**Serine/threonine-protein kinase PAK 5 (Pak5), Mus musculus**

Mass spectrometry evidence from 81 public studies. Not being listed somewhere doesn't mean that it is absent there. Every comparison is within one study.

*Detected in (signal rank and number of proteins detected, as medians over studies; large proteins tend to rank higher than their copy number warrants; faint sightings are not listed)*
- thalamus: no. 2100 of 8800 (1 study)
- frontal cortex: no. 2000 of 5400 (2 studies, 1800 to 2200)
- hypothalamus: no. 2800 of 6700 (2 studies, 2400 to 3200)
- cerebral cortex: no. 2600 of 5600 (12 studies, middle half 1900 to 2900)
- striatum: no. 3000 of 7800 (3 studies, 2800 to 4900)
- prefrontal cortex: no. 2700 of 6200 (3 studies, 1800 to 3500)
- hippocampal neurons: no. 3000 of 7300 (2 studies, 2600 to 3400)
- retina: no. 3000 of 7300 (1 study)
- cortical neurons: no. 2900 of 6000 (5 studies, 2100 to 3700)
- brain: no. 3100 of 6000 (22 studies, middle half 2700 to 3900)
- hippocampus: no. 3100 of 5500 (17 studies, middle half 2700 to 3700)
- primary neurons: no. 4000 of 9200 (1 study)
- dentate gyrus: no. 2900 of 4700 (1 study)
- embryonic cerebral cortex: no. 3300 of 6200 (2 studies, 2800 to 3900)
- cultured hippocampal neurons: no. 2900 of 4400 (1 study)
- cerebellum: no. 3600 of 6900 (3 studies, 2600 to 4000)
- liver: no. 4500 of 7500 (2 studies, 2800 to 6300)
- kidney: no. 6800 of 11000 (1 study)

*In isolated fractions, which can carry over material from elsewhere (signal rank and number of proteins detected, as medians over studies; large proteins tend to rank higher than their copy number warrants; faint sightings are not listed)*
- brain, synaptoneurosomes: no. 1200 of 4300 (1 study)
- cerebral cortex, synaptoneurosomes: no. 1900 of 8600 (1 study)

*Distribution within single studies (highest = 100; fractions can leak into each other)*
- brain 100, liver 38, kidney 31
- frontal cortex 100, striatum 66, hippocampus 54, septum 44, down to olfactory bulb 39

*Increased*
- neocortex lysate of CD-1 mice; E15.5 vs E14: 3.6× (n=3)

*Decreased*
- oocyte-like cells (mini-oocytes) induced in culture from mouse embryonic stem cells vs fully grown oocytes collected from ovaries of mice; 4F mini-oocytes (day 21) vs in vivo fully grown oocytes: 2.2× (n=3)
- oocyte-like cells (mini-oocytes) induced in culture from mouse embryonic stem cells vs fully grown oocytes collected from ovaries of mice; 8F mini-oocytes (day 21) vs in vivo fully grown oocytes: 2× (n=3)

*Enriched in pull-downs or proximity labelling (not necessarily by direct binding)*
- streptavidin pull-downs of biotinylated proteins from mouse cortical neurons; PSD95 turboID vs no turboID: 2.4× (n=2)
- streptavidin pull-downs of biotinylated proteins from cultured mouse embryonic cortical neurons; Myc-BirA*-TRIM9 deltaRING pull-down vs Myc-BirA* alone: 2.5× (n=2)
- streptavidin pull-downs of biotinylated proteins from cultured mouse embryonic cortical neurons; Myc-BirA*-TRIM67 deltaRING pull-down vs Myc-BirA* alone: 2.9× (n=2)
- biotinylated proteins captured from hippocampal CA1 pyramidal neurons of mice; PSD95 intrabody-TurboID vs control TurboID, wild-type mice, 1 month: 2.4× (n=4)
- biotinylated proteins captured from hippocampal CA1 pyramidal neurons of mice; PSD95 intrabody-TurboID vs control TurboID, AppNL-G-F mice, 1 month: 2.6× (n=4)
- biotinylated proteins captured from hippocampal CA1 of mice; PSD95-TurboID in stratum radiatum vs control TurboID: 3.4× (n=4)
- streptavidin pull-downs from somatosensory cortex of Tlx3-Cre mice (layer 5 IT neurons); PSD-targeted TurboID vs no TurboID: quantified only in Tlx3 PSD (n=2)
- streptavidin pull-downs of APEX2-biotinylated proteins from the striatum of adult mice with Anxa1-Cre-targeted dopamine axons; Anxa1-Cre APEX2 pull-down vs Cre-negative control, Lrrk2 G2019S vehicle: 19× (n=3)
- streptavidin pull-downs of APEX2-biotinylated proteins from the substantia nigra pars compacta of adult mice with Anxa1-Cre-targeted dopamine neurons; Anxa1-Cre APEX2 pull-down vs Cre-negative control, Lrrk2 G2019S vehicle: quantified only in G2019S vehicle (n=3)

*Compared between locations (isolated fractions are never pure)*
- Mus musculus synaptic membranes; cerebellum vs hippocampus, males: 5.1× lower (n=4)
- Mus musculus; cerebellum vs frontal cortex: 2.5× lower (n=8)
- Mus musculus; hippocampus vs cerebral cortex: 1.7× lower (n=16)
- Mus musculus; kidney vs brain: 3.3× lower (n=2)
- Mus musculus; liver vs brain: 2.7× lower (n=2)

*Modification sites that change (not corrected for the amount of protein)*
- S209 phosphorylation (Q8C015): cultured hippocampal neurons from mouse embryos (DIV21); high KCl (56 mM, 5 min) vs low KCl (5.6 mM, 5 min): 2.1× lower (n=4)
- T317 phosphorylation (Q8C015): cortex of 4-6 week-old mice; TrkC D240A;D242A knock-in vs wild type: 1.4× lower (n=4)